# Plasmodium falciparum PMI (Plasmepsin I) [Q7KQM4]

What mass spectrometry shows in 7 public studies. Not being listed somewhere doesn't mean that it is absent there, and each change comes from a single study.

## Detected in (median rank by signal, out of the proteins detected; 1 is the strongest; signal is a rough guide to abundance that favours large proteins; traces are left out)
- cultured cells — rank 130 of 3800 (2 studies, 130 to 140)
- asexual blood stage (Plasmodium falciparum with Homo sapiens) — rank 200 of 5900 (1 study)
- stage V gametocytes — rank 150 of 2300 (1 study)
- gametocytes — rank 200 of 3300 (2 studies, 56 to 340)
- ookinetes — rank 340 of 1400 (1 study)

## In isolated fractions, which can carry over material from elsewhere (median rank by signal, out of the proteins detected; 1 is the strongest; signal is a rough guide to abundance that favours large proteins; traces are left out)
- gametocytes, 45-60% sucrose fraction — rank 180 of 1700 (1 study)
- gametocytes, 35-45% sucrose fraction — rank 190 of 1700 (1 study)
- gametocytes, 25-35% sucrose fraction — rank 240 of 1600 (1 study)